# rpsU, Small ribosomal subunit protein bS21 in Escherichia coli [P68679]

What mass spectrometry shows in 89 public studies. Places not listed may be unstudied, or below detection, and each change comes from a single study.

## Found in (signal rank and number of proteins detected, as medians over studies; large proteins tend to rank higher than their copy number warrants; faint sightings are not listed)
- cultured cells (Escherichia coli with Escherichia virus T7): #62 of 2700 (1 study)
- cultured cells (Escherichia coli with Escherichia phage hildybeyeler): #59 of 2400 (1 study)
- cultured cells (Escherichia coli with Eggerthella lenta): #100 of 1300 (1 study)
- biofilm: #130 of 2100 (2 studies, 25 to 230)
- cultured cells: #140 of 1600 (72 studies, middle half 80 to 340)
- cultured cells (Escherichia coli with Piromyces finnis): #240 of 1600 (1 study)
- adhered cells: #600 of 1000 (1 study)
- SNU-C5 cells (Homo sapiens with Escherichia coli): #4800 of 9100 (1 study)

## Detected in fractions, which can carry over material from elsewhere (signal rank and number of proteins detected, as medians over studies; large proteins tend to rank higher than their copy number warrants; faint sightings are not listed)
- cultured cells, soluble high molecular weight fraction: #6 of 1800 (1 study)
- cultured cells, 30S ribosomal particles: #45 of 1000 (1 study)
- cultured cells, ribosomes: #34 of 460 (2 studies, 32 to 36)
- cultured cells, Tris-soluble fraction: #56 of 830 (1 study)
- cultured cells, 50S ribosomal subunits: #46 of 560 (1 study)
- cultured cells, OOPS interphase: #66 of 1100 (1 study)
- cultured cells, 50S ribosomal particles: #64 of 860 (1 study)
- cultured cells, 40S particles: #81 of 1000 (1 study)
- colony biofilm, outer membrane and extracellular matrix: #82 of 610 (1 study)
- cultured cells, Tris/SDS-soluble fraction: #95 of 650 (1 study)
- cultured cells, extracellular vesicles: #98 of 660 (2 studies, 80 to 120)
- cultured cells, soluble fraction: #190 of 2100 (1 study)
- cultured cells, protein aggregates: #210 of 2400 (1 study)
- cultured cells, insoluble fraction: #200 of 1900 (3 studies, 42 to 230)
- cultured cells, 20S particles: #220 of 1100 (1 study)
- cultured cells, Tris/Triton X-100-soluble fraction: #190 of 820 (1 study)
- cultured cells, membrane vesicles, gradient fraction 2: #180 of 760 (1 study)
- cultured cells, membrane vesicles, gradient fraction 10: #240 of 1100 (1 study)
- cultured cells, membrane vesicles, gradient fraction 11: #320 of 1900 (1 study)
- cultured cells, membranes: #340 of 1600 (2 studies, 210 to 460)
- cultured cells, membrane vesicles: #370 of 1500 (1 study)
- cultured cells, membrane vesicles, gradient fraction 8: #500 of 2000 (1 study)

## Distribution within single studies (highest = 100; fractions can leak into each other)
- fractions of cultured cells: membrane vesicles, gradient fraction 11 100, membrane vesicles, gradient fraction 2 94, membrane vesicles, gradient fraction 10 85, membranes 77, down to membrane vesicles, gradient fraction 4 42
- fractions of cultured cells: Tris-soluble fraction 100, Tris/SDS-soluble fraction 81, Tris/Triton X-100-soluble fraction 39

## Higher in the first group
- soft HA gel (44 Pa) vs stiffer HA gel (2 kPa), in Escherichia coli K-12 cells adhered for 3 h to hyaluronic acid hydrogels: 3.2x (n=3)
- periplasmic hGH production (Hbp signal peptide) vs empty vector, in Escherichia coli W3110 Δrha cells carrying a rhamnose-inducible expression vector, grown in LB: 1.9x (n=3)
- 90 min outgrowth vs stationary phase (0 min), in Escherichia coli K-12 cells growing in LB: 3.4x (n=2)
- tolC ybjP double deletion vs wild type, stationary phase, in Escherichia coli BW25113 cells grown in Mueller Hinton broth, stationary phase: 1.8x (n=3)
- lyophilized vs flash-frozen cell pellets before bead-beating, in cultured Escherichia coli K-12 MG1655 cells grown in LB broth: 5.3x (n=5)
- tsp deletion vs wild type, in Escherichia coli K-12 MG1655 cells in late stationary phase LB culture: 1.8x (n=3)
- EPEC-0 infection (2 h) vs uninfected, in human SNU-C5 colorectal cancer cells: 9.1x (n=2)
- EPEC-1 infection (2 h) vs uninfected, in human SNU-C5 colorectal cancer cells: 41x (n=2)
- EPEC-2 infection (2 h) vs uninfected, in human SNU-C5 colorectal cancer cells: 33x (n=2)
- EPEC-1 TirAA infection (2 h) vs uninfected, in human SNU-C5 colorectal cancer cells: 57x (n=2)

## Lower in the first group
- periplasmic hGH production (DsbA signal peptide) vs empty vector, in Escherichia coli W3110 Δrha cells carrying a rhamnose-inducible expression vector, grown in LB: 2.7x (n=3)
- periplasmic hGH production (OmpA signal peptide) vs empty vector, in Escherichia coli W3110 Δrha cells carrying a rhamnose-inducible expression vector, grown in LB: 3.7x (n=3)
- carbon starvation (4 h in M9 salts without carbon) vs exponential growth in LB, in Escherichia coli K-12 cultures grown in LB: 1.6x (n=2)
- 20S particles vs 30S particles, both in rneΔMTS strain, in 20S particles from sucrose gradients of Escherichia coli K-12 cells vs 30S ribosomal particles from sucrose gradients of Escherichia coli K-12 cells: 15x (n=3)
- 40S particles vs 50S particles, both in rneΔMTS strain, in 40S particles from sucrose gradients of Escherichia coli K-12 cells vs 50S ribosomal particles from sucrose gradients of Escherichia coli K-12 cells: 2.7x (n=4)
- early stationary phase vs exponential phase, in OOPS interphase (protein-RNA adducts) from UV-cross-linked Escherichia coli K-12 DH5α cells grown in M9LB medium: 1.3x (n=3)
- RNase digestion vs no RNase, in OOPS interphase (protein-RNA adducts) from UV-cross-linked Escherichia coli cells: 1.9x (n=4)
- 5x rnpA49 amplification vs rnpA49 parent, both at 40 C, in Escherichia coli K-12 MG1655 cultures: 1.5x (n=2)
- tusA deletion vs wild type, in Escherichia coli BW25113 cells grown anaerobically in LB with nitrate: 7.7x (n=3)
- mnmA deletion vs wild type, in Escherichia coli BW25113 cells grown anaerobically in LB with nitrate: 6x (n=3)
- K4M* strain vs K4e parental strain, during mevalonate production, in engineered formatotrophic Escherichia coli K4 strains carrying the mevalonate pathway plasmid: 2x (n=4)
- evolved K4Me2 vs K4e parental strain, during mevalonate production, in engineered formatotrophic Escherichia coli K4 strains carrying the mevalonate pathway plasmid: 1.6x (n=4)
- K4M* strain vs K4e parental strain, in engineered formatotrophic Escherichia coli K4 strains: 1.5x (n=3)
- evolved K4Me1 vs K4e parental strain, in engineered formatotrophic Escherichia coli K4 strains: 1.8x (n=3)
- evolved K4Me2 vs K4e parental strain, in engineered formatotrophic Escherichia coli K4 strains: 1.6x (n=3)
- stationary phase (22 h) vs exponential phase (3 h), in Escherichia coli BLR(DE3) cells grown in Luria Bertani broth: 20x (n=5)

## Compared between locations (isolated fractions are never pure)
- Tris/Triton X-100-soluble fraction vs Tris-soluble fraction, in Escherichia coli K-12 MG1655 cells grown in LB to early stationary phase: 1.5x lower (n=3)